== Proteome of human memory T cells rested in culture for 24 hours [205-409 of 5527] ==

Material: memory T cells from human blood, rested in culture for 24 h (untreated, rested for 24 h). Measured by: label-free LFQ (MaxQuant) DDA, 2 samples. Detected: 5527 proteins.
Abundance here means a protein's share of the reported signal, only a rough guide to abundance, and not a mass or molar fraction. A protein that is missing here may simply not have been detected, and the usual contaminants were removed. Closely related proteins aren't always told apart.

Rank,Symbol,Accession,Share (%),Seen in
205,PGM2,Q96G03,0.091,2/2
206,ARF3/ARF1,P61204,0.091,2/2
207,PRDX3,P30048,0.091,2/2
208,RHOA,P61586,0.091,2/2
209,CAPNS1,P04632,0.089,2/2
210,PA2G4,Q9UQ80,0.089,2/2
211,DDX1,Q92499,0.089,2/2
212,SLFN5,Q08AF3,0.089,2/2
213,SSB,P05455,0.088,2/2
214,RPS3A,P61247,0.088,2/2
215,CCT7,Q99832,0.087,2/2
216,TES,Q9UGI8,0.087,2/2
217,RPL3,P39023,0.087,2/2
218,CS,O75390,0.087,2/2
219,CCT6A,P40227,0.086,2/2
220,FERMT3,Q86UX7,0.086,2/2
221,RPS4X,P62701,0.084,2/2
222,RPL7A,P62424,0.084,2/2
223,PDCD4,Q53EL6,0.084,2/2
224,STAT1,P42224,0.084,2/2
225,P4HB,P07237,0.084,2/2
226,HSP90B1,P14625,0.083,2/2
227,RPS7,P62081,0.083,2/2
228,HADHA,P40939,0.083,2/2
229,CRIP1,P50238,0.083,2/2
230,GSTK1,Q9Y2Q3,0.082,2/2
231,FBL,P22087,0.082,2/2
232,GSTP1,P09211,0.082,2/2
233,DIAPH1,O60610,0.082,2/2
234,TWF2,Q6IBS0,0.082,2/2
235,PFKL,P17858,0.082,2/2
236,PDCD6IP,Q8WUM4,0.08,2/2
237,RPL12,P30050,0.08,2/2
238,ANXA11,P50995,0.08,2/2
239,DOCK2,Q92608,0.079,2/2
240,CNN2,Q99439,0.079,2/2
241,SH3BGRL3,Q9H299,0.079,2/2
242,GSR,P00390,0.078,2/2
243,STIP1,P31948,0.078,2/2
244,ALDH9A1,P49189,0.078,2/2
245,PRPF8,Q6P2Q9,0.078,2/2
246,FUBP1,Q96AE4,0.078,2/2
247,SH3KBP1,Q96B97,0.077,2/2
248,ARPC3,O15145,0.077,2/2
249,ARPC5,O15511,0.077,2/2
250,EHD1,Q9H4M9,0.076,2/2
251,YWHAE,P62258,0.076,2/2
252,SNU13,P55769,0.076,2/2
253,SEPTIN1,Q8WYJ6,0.075,2/2
254,PTPN6,P29350,0.075,2/2
255,PPIB,P23284,0.075,2/2
256,CNDP2,Q96KP4,0.074,2/2
257,EIF3A,Q14152,0.074,2/2
258,SARS1,P49591,0.074,2/2
259,SF3B1,O75533,0.073,2/2
260,SND1,Q7KZF4,0.073,2/2
261,SF3B3,Q15393,0.073,2/2
262,MVP,Q14764,0.073,2/2
263,NOP56,O00567,0.072,2/2
264,TMPO,P42166,0.072,2/2
265,ZAP70,P43403,0.071,2/2
266,ARHGAP45,Q92619,0.071,2/2
267,PSMA5,P28066,0.071,2/2
268,ESYT1,Q9BSJ8,0.07,2/2
269,GIMAP4,G5E9W9,0.07,2/2
270,SUN2,Q9UH99,0.07,2/2
271,CAPN2,P17655,0.069,2/2
272,ADH5,P11766,0.069,2/2
273,PSMA7,O14818,0.069,2/2
274,ANXA7,P20073,0.069,2/2
275,UBE2N,P61088,0.068,2/2
276,DEK,P35659,0.068,2/2
277,SRSF1,Q07955,0.068,2/2
278,NOP58,Q9Y2X3,0.068,2/2
279,ILF2,Q12905,0.068,2/2
280,GNB1,P62873,0.067,2/2
281,RPS5,P46782,0.067,2/2
282,RNF213,Q63HN8,0.067,2/2
283,SEPTIN2,Q15019,0.066,2/2
284,SOD1,P00441,0.066,2/2
285,MIF,P14174,0.066,2/2
286,RPL5,P46777,0.066,2/2
287,DHX15,O43143,0.065,2/2
288,ECHS1,P30084,0.065,2/2
289,AK2,P54819,0.065,2/2
290,CDC42,P60953,0.065,2/2
291,SQOR,Q9Y6N5,0.064,2/2
292,HDGF,P51858,0.064,2/2
293,EEF1G,P26641,0.064,2/2
294,RPS2,P15880,0.064,2/2
295,EFTUD2,Q15029,0.063,2/2
296,RPS11,P62280,0.063,2/2
297,H2BC21,Q16778,0.063,2/2
298,XPO1,O14980,0.062,2/2
299,TXN,P10599,0.061,2/2
300,PHB2,Q99623,0.061,2/2
301,HLA-A,P04439,0.061,2/2
302,NHERF1,O14745,0.061,2/2
303,PRDX5,P30044,0.061,2/2
304,RPL9,P32969,0.061,2/2
305,PRPF19,Q9UMS4,0.061,2/2
306,EPRS1,P07814,0.06,2/2
307,SLC25A6,P12236,0.06,2/2
308,CORO7-PAM16,A0A0A6YYL4,0.059,2/2
309,HNRNPUL1,Q9BUJ2,0.059,2/2
310,LASP1,Q14847,0.059,2/2
311,B2M,P61769,0.059,2/2
312,PRPS1,P60891,0.059,2/2
313,RPA1,P27694,0.059,2/2
314,DBNL,Q9UJU6,0.058,2/2
315,IQGAP2,Q13576,0.058,2/2
316,PABPC1/PABPC3,P11940,0.058,2/2
317,EEF1D,P29692,0.057,2/2
318,HADHB,P55084,0.057,2/2
319,DDB1,Q16531,0.057,2/2
320,SLC25A3,Q00325,0.057,2/2
321,RPL27,P61353,0.057,2/2
322,CSK,P41240,0.057,2/2
323,RPL10,P27635,0.057,2/2
324,DECR1,Q16698,0.057,2/2
325,C1QBP,Q07021,0.057,2/2
326,DYNLL2,Q96FJ2,0.057,2/2
327,VCL,P18206,0.057,2/2
328,PRKCSH,P14314,0.057,2/2
329,CYCS,P99999,0.057,2/2
330,EIF4A3,P38919,0.056,2/2
331,SMCHD1,A6NHR9,0.056,2/2
332,UBA6,A0AVT1,0.056,2/2
333,MECP2,P51608,0.056,2/2
334,RPS13,P62277,0.056,2/2
335,RPS6KA3,P51812,0.056,2/2
336,H3C15,Q71DI3,0.055,2/2
337,GMFG,O60234,0.055,2/2
338,PSMA1,P25786,0.055,2/2
339,IFI16,Q16666,0.055,2/2
340,PSMD2,Q13200,0.054,2/2
341,RPL8,P62917,0.054,2/2
342,EIF2S1,P05198,0.054,2/2
343,FMNL1,O95466,0.054,2/2
344,MRM1,Q6IN84,0.054,1/2
345,SNRPD2,P62316,0.054,2/2
346,DBI,P07108,0.054,2/2
347,CANX,P27824,0.053,2/2
348,ARPC1B,O15143,0.053,2/2
349,CAPN1,P07384,0.053,2/2
350,COPB1,P53618,0.053,2/2
351,UBA2,Q9UBT2,0.053,2/2
352,OTUB1,Q96FW1,0.053,2/2
353,COPA,P53621,0.052,2/2
354,ATP5PO,P48047,0.052,2/2
355,RTCB,Q9Y3I0,0.052,2/2
356,RPS9,P46781,0.052,2/2
357,COX5A,P20674,0.052,2/2
358,PSMB1,P20618,0.052,2/2
359,RPL17,P18621,0.052,2/2
360,PPA1,Q15181,0.052,2/2
361,PCBP2,F8VZX2,0.051,2/2
362,CYRIB,Q9NUQ9,0.051,2/2
363,UQCRC2,P22695,0.051,2/2
364,RPL30,P62888,0.051,2/2
365,RPS18,P62269,0.051,2/2
366,USP5,P45974,0.051,2/2
367,HLA-B,P01889,0.051,2/2
368,H1-10,Q92522,0.051,2/2
369,PSMA2,P25787,0.051,2/2
370,TSN,Q15631,0.051,2/2
371,TPR,P12270,0.051,2/2
372,KHSRP,Q92945,0.051,2/2
373,ETFA,P13804,0.05,2/2
374,CBR1,P16152,0.05,2/2
375,NUTF2,P61970,0.05,2/2
376,NME2/NME2P1,P22392,0.05,2/2
377,PSMB8,P28062,0.05,2/2
378,EIF3C/EIF3CL,Q99613,0.05,2/2
379,RPL10A,P62906,0.05,2/2
380,RPL15,P61313,0.05,2/2
381,RANBP2,P49792,0.049,2/2
382,CCAR2,Q8N163,0.049,2/2
383,RPL18,Q07020,0.049,2/2
384,STAT5B,P51692,0.049,2/2
385,DNM2,P50570,0.049,2/2
386,MAPK1,P28482,0.049,2/2
387,PPA2,Q9H2U2,0.049,2/2
388,PSMB10,P40306,0.049,2/2
389,GLOD4,F6TLX2,0.049,2/2
390,GDI1,P31150,0.049,2/2
391,MOB4,Q9Y3A3,0.049,2/2
392,DOCK8,Q8NF50,0.048,2/2
393,CAPZA2,P47755,0.048,2/2
394,PGD,P52209,0.048,2/2
395,ACAP1,Q15027,0.048,2/2
396,STK4,Q13043,0.048,2/2
397,RAP1B/RAP1BL,P61224,0.048,2/2
398,RPN1,P04843,0.048,2/2
399,PSMA6,P60900,0.048,2/2
400,SMC1A,Q14683,0.047,2/2
401,SF3B2,Q13435,0.047,2/2
402,IARS2,Q9NSE4,0.047,2/2
403,MTPN,P58546,0.047,2/2
404,UGGT1,Q9NYU2,0.047,2/2
405,SRSF3,P84103,0.047,2/2
406,ABHD14B,Q96IU4,0.047,2/2
407,PDIA4,P13667,0.047,2/2
408,PSMA4,P25789,0.047,2/2
409,NACA,E9PAV3,0.047,2/2